## pheS Phenylalanine--tRNA ligase alpha subunit, Streptomyces coelicolor [O88055]

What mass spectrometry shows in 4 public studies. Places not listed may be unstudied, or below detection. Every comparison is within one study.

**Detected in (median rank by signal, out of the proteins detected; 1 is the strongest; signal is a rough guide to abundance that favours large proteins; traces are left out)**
cultured cells — no. 400 of 1900 (4 studies, 360 to 1000)

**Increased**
strain 2H1I vs wild type [Streptomyces coelicolor colonies grown on SFM agar]: 2.2x (n=3)
strain 9H1A vs wild type [Streptomyces coelicolor colonies grown on SFM agar]: 2.4x (n=3)
atrA overexpression vs empty vector, both in scbA deletion strain, 27 h [Streptomyces coelicolor A3(2) scbA deletion strains grown on solid 79NG medium]: 1.9x (n=3)